Title: SCO4986 (Putative D-aminoacylase), Streptomyces coelicolor

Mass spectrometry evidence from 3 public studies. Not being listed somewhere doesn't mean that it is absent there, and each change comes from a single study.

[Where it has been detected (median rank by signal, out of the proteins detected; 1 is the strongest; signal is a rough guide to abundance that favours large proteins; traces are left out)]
cultured cells  rank 900 of 1900 (2 studies, 640 to 1200)

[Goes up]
mycelium of Streptomyces coelicolor M145 from batch fermentations; 41 h vs 29 h after inoculation (after vs before phosphate depletion): quantified only in M145 41 h (n=3)
mycelium of Streptomyces coelicolor M1152 from batch fermentations; 65 h vs 33 h after inoculation (after vs before phosphate depletion): 2.1x (n=3)